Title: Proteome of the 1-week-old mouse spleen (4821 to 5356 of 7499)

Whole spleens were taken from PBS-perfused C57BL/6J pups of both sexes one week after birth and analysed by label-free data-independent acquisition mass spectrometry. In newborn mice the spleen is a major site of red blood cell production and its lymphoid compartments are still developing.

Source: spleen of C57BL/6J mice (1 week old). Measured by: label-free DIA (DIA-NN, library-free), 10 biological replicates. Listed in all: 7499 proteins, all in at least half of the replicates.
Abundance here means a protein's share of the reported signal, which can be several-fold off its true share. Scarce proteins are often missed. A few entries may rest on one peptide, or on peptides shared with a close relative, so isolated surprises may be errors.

Smarcad1: 8.1 ppm; Galm: 8.1 ppm; Acbd6: 8.1 ppm; Igfbp4: 8.1 ppm; Tor1a: 8.1 ppm; Elfn2: 8.1 ppm, found in 5 of 10; Gpc1: 8.1 ppm, found in 9 of 10; Uvrag: 8.1 ppm; Rbbp6: 8.1 ppm; Abca3: 8.1 ppm; Champ1: 8.1 ppm; Krr1: 8.1 ppm; Ascc1: 8.1 ppm; Rps6ka4: 8.1 ppm; Inf2: 8.1 ppm; Cfh: 8.1 ppm; Ecsit: 8.1 ppm; Cdca5: 8.1 ppm; Dok2: 8.1 ppm; Stk17b: 8.1 ppm; Trip4: 8.1 ppm.
Apoc2: 8.1 ppm, found in 6 of 10; Osbpl2: 8.1 ppm; Arhgap35: 8.1 ppm; Trip11: 8.1 ppm; Upf3b: 8.1 ppm; Ttc9c: 8.1 ppm; Orc2: 8 ppm; Retreg2: 8 ppm; Myo1f: 8 ppm; Stn1: 8 ppm; Wbp4: 8 ppm; Stam2: 8 ppm; Dym: 8 ppm; Mtmr2: 8 ppm; Snip1: 8 ppm; Ahsa2: 8 ppm; Tmem258: 8 ppm; Cd59a: 8 ppm; Bloc1s4: 8 ppm; Ehmt1: 8 ppm; Polr3k: 8 ppm.
Evi2b: 8 ppm; Mrpl48: 8 ppm; Acot1: 8 ppm; Mmrn1: 8 ppm; Med12: 8 ppm; Rbl1: 8 ppm; Bcs1l: 8 ppm; Pam16: 8 ppm; Galc: 7.9 ppm; Cxxc1: 7.9 ppm; Cog1: 7.9 ppm; Clip2: 7.9 ppm; Endog: 7.9 ppm; Plcg1: 7.9 ppm; Tbc1d24: 7.9 ppm; Parp3: 7.9 ppm; Spire1: 7.9 ppm, found in 9 of 10; Mkrn1: 7.9 ppm; Cib1: 7.9 ppm; Prss34: 7.9 ppm; Smg8: 7.9 ppm.
Cdk19: 7.9 ppm; Zfp872: 7.9 ppm; Cpeb4: 7.9 ppm; Atg5: 7.9 ppm; Slc1a4: 7.9 ppm; Anks1a: 7.9 ppm; Flad1: 7.9 ppm; Ciao3: 7.9 ppm; Mxra8: 7.9 ppm, found in 9 of 10; Znf330: 7.9 ppm; Vps52: 7.9 ppm; Sbf1: 7.8 ppm; Sp2: 7.8 ppm; Tbc1d22a: 7.8 ppm; Praf2: 7.8 ppm; Lamb2: 7.8 ppm; Ogn: 7.8 ppm; Cdk13: 7.8 ppm; Dnajb12: 7.8 ppm; Dmap1: 7.8 ppm; rp9: 7.8 ppm.
Fntb: 7.8 ppm; Becn1: 7.8 ppm; Adat2: 7.8 ppm; Golim4: 7.8 ppm; Ankrd10: 7.8 ppm; Trmt10c: 7.8 ppm; Cyth4: 7.8 ppm; Cdyl: 7.8 ppm; Them6: 7.8 ppm; Tle1: 7.8 ppm; Ppcs: 7.8 ppm; Ythdf2: 7.8 ppm; Susd1: 7.8 ppm; Igkv5-39: 7.8 ppm, found in 9 of 10; Tmem126a: 7.8 ppm; Slain2: 7.8 ppm; Sh3bgrl2: 7.8 ppm; Gab1: 7.8 ppm; Mtmr9: 7.8 ppm; Sox6: 7.7 ppm; Brd9: 7.7 ppm.
Septin5: 7.7 ppm; Znf598: 7.7 ppm; Akap13: 7.7 ppm; Iigp1: 7.7 ppm; Commd7: 7.7 ppm; Taf12: 7.7 ppm, found in 7 of 10; Atp2b2: 7.7 ppm, found in 9 of 10; Ecm1: 7.7 ppm; Irgq: 7.7 ppm; Abcc3: 7.7 ppm; Fcn2: 7.7 ppm; Jph2: 7.7 ppm, found in 9 of 10; Alox15: 7.7 ppm; Ralgapb: 7.7 ppm; Synrg: 7.7 ppm; Gbe1: 7.7 ppm; Clec6a: 7.7 ppm; Bud23: 7.7 ppm; Uncharacterized protein CXorf38 homolog (Q8C5K5): 7.7 ppm; Fhip2a: 7.7 ppm; Nfkbib: 7.7 ppm.
Rpf1: 7.7 ppm; Sfxn2: 7.7 ppm; Cbll1: 7.7 ppm; Snx24: 7.7 ppm, found in 9 of 10; Cnot8: 7.7 ppm; Nabp2: 7.7 ppm; Bet1: 7.6 ppm; Thtpa: 7.6 ppm, found in 9 of 10; Ugt2b34: 7.6 ppm, found in 5 of 10; Vps53: 7.6 ppm; Sft2d3: 7.6 ppm; Poglut1: 7.6 ppm; Xdh: 7.6 ppm; Trim10: 7.6 ppm; Itgb4: 7.6 ppm, found in 5 of 10; Cxcr4: 7.6 ppm; Cebpe: 7.6 ppm; Ca13: 7.6 ppm; Ccdc90b: 7.6 ppm; Utp6: 7.6 ppm; Pramel5: 7.6 ppm, found in 9 of 10.
Pgap1: 7.6 ppm; Kcnd1: 7.6 ppm; Nop53: 7.6 ppm; Mical3: 7.6 ppm; Chchd1: 7.6 ppm; Camk1d: 7.5 ppm; Acsf3: 7.5 ppm; Selenom: 7.5 ppm; Mrpl27: 7.5 ppm; Cog2: 7.5 ppm; Commd10: 7.5 ppm; Usp32: 7.5 ppm; Rdh10: 7.5 ppm; Fads2: 7.5 ppm; Rel: 7.5 ppm; Sncg: 7.5 ppm, found in 5 of 10; Bad: 7.5 ppm; Degs1: 7.5 ppm; Chkb: 7.5 ppm; Cenpk: 7.5 ppm; Bcap29: 7.5 ppm.
Tspan14: 7.5 ppm; Commd5: 7.5 ppm; Zfand1: 7.5 ppm; Usp48: 7.5 ppm; Pdxp: 7.5 ppm; Cavin3: 7.5 ppm; Fcgr2: 7.4 ppm, found in 8 of 10; Ddx54: 7.4 ppm; Dmac2l: 7.4 ppm; Ezh2: 7.4 ppm; Tm7sf3: 7.4 ppm; Tfeb: 7.4 ppm; Rbks: 7.4 ppm; Sec61g: 7.4 ppm, found in 9 of 10; Mgat2: 7.4 ppm; Cd180: 7.4 ppm; Pan2: 7.4 ppm; UPF0235 protein C15orf40 homolog (Q9CRC3): 7.4 ppm, found in 6 of 10; Tmtc3: 7.4 ppm; Dab2: 7.4 ppm; Spart: 7.4 ppm.
Chd2: 7.4 ppm; Hpgd: 7.4 ppm; Tpmt: 7.4 ppm; Trip10: 7.4 ppm; Immp1l: 7.4 ppm; Stat2: 7.4 ppm; Mettl27: 7.4 ppm; Mycbp2: 7.4 ppm; Dock4: 7.4 ppm; Gemin2: 7.4 ppm; Ugt1a7: 7.4 ppm; Aamdc: 7.4 ppm; Polr1b: 7.3 ppm; Ddrgk1: 7.3 ppm; Hycc1: 7.3 ppm; Pou2f1: 7.3 ppm; Irag2: 7.3 ppm; Arhgap9: 7.3 ppm; Tvp23b: 7.3 ppm, found in 8 of 10; Ubash3b: 7.3 ppm; Ttc27: 7.3 ppm.
Uqcr11: 7.3 ppm, found in 8 of 10; Plcd1: 7.3 ppm; Casz1: 7.3 ppm, found in 6 of 10; Kifbp: 7.3 ppm; Luzp1: 7.3 ppm; Arb2a: 7.3 ppm; Enah: 7.3 ppm, found in 9 of 10; Rpp40: 7.3 ppm; Slc39a7: 7.3 ppm; Kyat1: 7.3 ppm; Loxl1: 7.3 ppm; Mrps11: 7.3 ppm; Arnt: 7.3 ppm, found in 9 of 10; Lrch3: 7.3 ppm; Rab19: 7.3 ppm; Washc3: 7.3 ppm; Ptgfrn: 7.3 ppm, found in 9 of 10; Tbc1d2b: 7.3 ppm; Mapk8ip3: 7.2 ppm; Scfd2: 7.2 ppm; Mideas: 7.2 ppm.
Armt1: 7.2 ppm; Raph1: 7.2 ppm; Gpatch8: 7.2 ppm; Grin3a: 7.2 ppm; Clspn: 7.2 ppm; Tor3a: 7.2 ppm; Setd1a: 7.2 ppm; Znf830: 7.2 ppm; Foxp1: 7.2 ppm; Ubac2: 7.2 ppm; Mtfr1l: 7.2 ppm; Raf1: 7.2 ppm; Rab12: 7.2 ppm; Cdkn2c: 7.2 ppm; Ckap2: 7.2 ppm; Kct2: 7.2 ppm, found in 8 of 10; Phf3: 7.2 ppm; Ptgis: 7.2 ppm; Ino80c: 7.2 ppm; Micu1: 7.2 ppm; Mepce: 7.1 ppm.
Wdr11: 7.1 ppm; Commd8: 7.1 ppm; Ntaq1: 7.1 ppm; Acacb: 7.1 ppm, found in 7 of 10; Med9: 7.1 ppm; Csnk1g3: 7.1 ppm; Mfsd1: 7.1 ppm, found in 9 of 10; Zc3hav1l: 7.1 ppm, found in 9 of 10; Dph1: 7.1 ppm; Tarbp2: 7.1 ppm; Fzd1: 7.1 ppm; Qsox1: 7.1 ppm; Ocrl: 7.1 ppm; Serhl: 7.1 ppm; Nmd3: 7.1 ppm; Ccdc97: 7.1 ppm; Sptlc1: 7.1 ppm; Ccdc144b: 7.1 ppm; Atpaf1: 7.1 ppm; Dmxl2: 7.1 ppm, found in 9 of 10; Fndc3b: 7 ppm.
Fer: 7 ppm; Lims2: 7 ppm; Traf2: 7 ppm; Ccdc137: 7 ppm; Focad: 7 ppm; Usp34: 7 ppm; Ipo8: 7 ppm; Angel2: 7 ppm; Mmgt1: 7 ppm, found in 9 of 10; Brd8: 7 ppm; Braf: 7 ppm; Mtss1: 7 ppm; Sod3: 7 ppm; Trpc4: 7 ppm; Rad51: 7 ppm; Derpc: 7 ppm; Mrpl54: 7 ppm, found in 9 of 10; Ptar1: 7 ppm; Nudt14: 7 ppm; Smpdl3a: 7 ppm; Med1: 7 ppm.
Nectin2: 7 ppm; Fam111a: 7 ppm; UPF0489 protein C5orf22 homolog (Q8BGC1): 7 ppm; Lrrc7: 7 ppm, found in 5 of 10; Srgap2: 7 ppm; Insr: 7 ppm; Tdp2: 7 ppm; Erg28: 7 ppm; Syngap1: 7 ppm, found in 6 of 10; Rsl24d1: 7 ppm; Fli1: 6.9 ppm; Fam91a1: 6.9 ppm; Ablim1: 6.9 ppm; Cenpp: 6.9 ppm; Tom1l2: 6.9 ppm; Pank2: 6.9 ppm; Retreg3: 6.9 ppm, found in 9 of 10; Cnot11: 6.9 ppm; Slfn14: 6.9 ppm; Nsl1: 6.9 ppm; Sgf29: 6.9 ppm.
Dcp1a: 6.9 ppm; Kdsr: 6.9 ppm; Gtf2h4: 6.9 ppm; Clec2d: 6.9 ppm; Chd8: 6.9 ppm; Pcf11: 6.9 ppm; Tbc1d9b: 6.9 ppm; Sde2: 6.9 ppm, found in 9 of 10; Bloc1s3: 6.9 ppm; Pik3cd: 6.9 ppm; Postn: 6.9 ppm; Kdm6a: 6.9 ppm; Nr2f2: 6.9 ppm; Ddx50: 6.9 ppm; Mrps21: 6.9 ppm; Naa80: 6.9 ppm; Arhgap23: 6.9 ppm; Gamt: 6.9 ppm; Abhd10: 6.9 ppm; Fam114a1: 6.9 ppm; Lemd3: 6.9 ppm.
Rab33b: 6.9 ppm; Nradd: 6.9 ppm; Mphosph6: 6.9 ppm; Ftsj1: 6.9 ppm; Galnt7: 6.8 ppm; Trex1: 6.8 ppm; Cep43: 6.8 ppm; Msmo1: 6.8 ppm, found in 8 of 10; Pdzk1ip1: 6.8 ppm; Nbas: 6.8 ppm; Rabepk: 6.8 ppm; Spg7: 6.8 ppm; Ctsf: 6.8 ppm, found in 9 of 10; Gnl3l: 6.8 ppm; Cdh24: 6.8 ppm, found in 8 of 10; Washc5: 6.8 ppm; Upp1: 6.8 ppm; Trim21: 6.8 ppm; Bptf: 6.8 ppm; Ccny: 6.8 ppm; Hdac3: 6.8 ppm.
Gca: 6.8 ppm; Ak6: 6.8 ppm; Parp2: 6.8 ppm; Ddx3y: 6.8 ppm, found in 5 of 10; Stx18: 6.8 ppm; Ces1c: 6.8 ppm; Znf22: 6.7 ppm; Mcrip2: 6.7 ppm, found in 9 of 10; Gbp2: 6.7 ppm; Taf6: 6.7 ppm; Exog: 6.7 ppm; Zmym4: 6.7 ppm; Gpatch11: 6.7 ppm; Myo6: 6.7 ppm; Slc9a1: 6.7 ppm; Parp12: 6.7 ppm, found in 9 of 10; Hbz: 6.7 ppm; Nherf2: 6.7 ppm; Kynu: 6.7 ppm, found in 8 of 10; Mst1r: 6.7 ppm, found in 5 of 10; Smad4: 6.7 ppm.
Daxx: 6.7 ppm; Chd1l: 6.7 ppm; Lrrfip2: 6.7 ppm; Tp53rkb: 6.7 ppm; Bloc1s1: 6.7 ppm; Acsl3: 6.7 ppm; Igf1r: 6.7 ppm; Pcdh1: 6.7 ppm; Trpv2: 6.7 ppm; Tbpl1: 6.7 ppm; Fcsk: 6.7 ppm; Ankrd28: 6.6 ppm; Parl: 6.6 ppm; Rftn1: 6.6 ppm; Cdkn3: 6.6 ppm; Neu1: 6.6 ppm, found in 9 of 10; Fmnl3: 6.6 ppm; Prrt2: 6.6 ppm, found in 6 of 10; Tmf1: 6.6 ppm; Eif4ebp2: 6.6 ppm; Ripor1: 6.6 ppm.
Exoc6b: 6.6 ppm; Cnrip1: 6.6 ppm; Mfn2: 6.6 ppm; Arxes1/Arxes2: 6.6 ppm; Cldn5: 6.6 ppm, found in 9 of 10; Ece1: 6.6 ppm; Jmy: 6.6 ppm; Dixdc1: 6.6 ppm; Clcn7: 6.6 ppm; Crybb1: 6.6 ppm, found in 5 of 10; Exoc6: 6.6 ppm; Ube2f: 6.6 ppm; Haus8: 6.6 ppm; Cmc1: 6.6 ppm; Cog8: 6.6 ppm; Nsd3: 6.6 ppm; Med22: 6.6 ppm, found in 8 of 10; Osbpl1a: 6.6 ppm; Efr3a: 6.6 ppm; Apoc3: 6.6 ppm; Prkcq: 6.5 ppm, found in 8 of 10.
Ints14: 6.5 ppm; Trim36: 6.5 ppm; Sdf4: 6.5 ppm; Otulinl: 6.5 ppm, found in 9 of 10; Icam4: 6.5 ppm; Kank3: 6.5 ppm; Ddx24: 6.5 ppm; Calcoco1: 6.5 ppm; Ogfod3: 6.5 ppm; Tstd3: 6.5 ppm; Prmt7: 6.5 ppm; Tmem209: 6.5 ppm; Trappc10: 6.5 ppm; Reep4: 6.5 ppm; Abcc1: 6.5 ppm; Mios: 6.5 ppm; Inpp1: 6.5 ppm; Dph2: 6.5 ppm; Afdn: 6.5 ppm; Kalrn: 6.5 ppm; St3gal5: 6.5 ppm.
Cog3: 6.5 ppm; Spin1: 6.5 ppm; Satb1: 6.5 ppm; Krt15: 6.5 ppm, found in 6 of 10; St3gal6: 6.5 ppm; Bckdhb: 6.5 ppm; Smad1: 6.5 ppm; Adam17: 6.5 ppm; Ddx52: 6.5 ppm; Coq3: 6.5 ppm; Sipa1l3: 6.5 ppm; Cpne2: 6.5 ppm; Ell: 6.5 ppm; Pde3a: 6.5 ppm; Nfasc: 6.4 ppm, found in 6 of 10; Tmed1: 6.4 ppm; Usp46: 6.4 ppm; Sgsh: 6.4 ppm; Mtres1: 6.4 ppm; Med27: 6.4 ppm; Rin3: 6.4 ppm.
Szrd1: 6.4 ppm, found in 8 of 10; Relch: 6.4 ppm; Ifngr1: 6.4 ppm, found in 9 of 10; Rap2a: 6.4 ppm, found in 9 of 10; Zfx: 6.4 ppm; Cryzl2: 6.4 ppm; Tmem106b: 6.4 ppm; Gla: 6.4 ppm; Nkiras2: 6.4 ppm, found in 9 of 10; Rprd1a: 6.4 ppm; Kif1b: 6.4 ppm; Gstk1: 6.4 ppm; Ppip5k2: 6.4 ppm; Kcmf1: 6.4 ppm; Vipas39: 6.4 ppm; Tle5: 6.4 ppm; Hdac6: 6.4 ppm; Enpp3: 6.4 ppm; Nlrx1: 6.4 ppm; Slc35f6: 6.4 ppm; Gpatch1: 6.4 ppm, found in 9 of 10.
Gnpat: 6.4 ppm; Slc27a4: 6.4 ppm; Tuba8: 6.4 ppm; Phf14: 6.4 ppm; Med29: 6.3 ppm; Dicer1: 6.3 ppm; Zftraf1: 6.3 ppm; H-2 class II histocompatibility antigen, E-Q beta chain (P20040): 6.3 ppm; Pik3ap1: 6.3 ppm; Cep41: 6.3 ppm; Mrpl30: 6.3 ppm, found in 7 of 10; Mlf2: 6.3 ppm; Pcolce: 6.3 ppm; Bloc1s2: 6.3 ppm, found in 6 of 10; Txlng: 6.3 ppm; Ago1: 6.3 ppm; Prnp: 6.3 ppm; Runx1: 6.3 ppm; Smg6: 6.3 ppm; Slc30a1: 6.3 ppm; Taf4: 6.3 ppm.
Sphk2: 6.3 ppm; Eppk1: 6.3 ppm, found in 5 of 10; Rab13: 6.3 ppm; Alg11: 6.3 ppm, found in 7 of 10; Aph1a: 6.3 ppm, found in 8 of 10; Tmem88: 6.3 ppm, found in 7 of 10; Cd151: 6.3 ppm; F5: 6.3 ppm; Ubash3a: 6.3 ppm; Cand2: 6.3 ppm; Sema4d: 6.3 ppm; Myo5a: 6.2 ppm; Mis12: 6.2 ppm; Tyw1: 6.2 ppm; Prodh: 6.2 ppm; Homer3: 6.2 ppm; Ncald: 6.2 ppm; Gba2: 6.2 ppm; Cdr2: 6.2 ppm; Lipe: 6.2 ppm; Heatr5a: 6.2 ppm.
Procr: 6.2 ppm, found in 9 of 10; Pan3: 6.2 ppm; Senp7: 6.2 ppm; Dhx8: 6.2 ppm; Arhgap27: 6.2 ppm; Sdf2: 6.2 ppm; Stk25: 6.2 ppm, found in 8 of 10; Pnpla8: 6.2 ppm, found in 5 of 10; Slc22a4: 6.2 ppm; Oas3: 6.2 ppm; Mlh1: 6.2 ppm.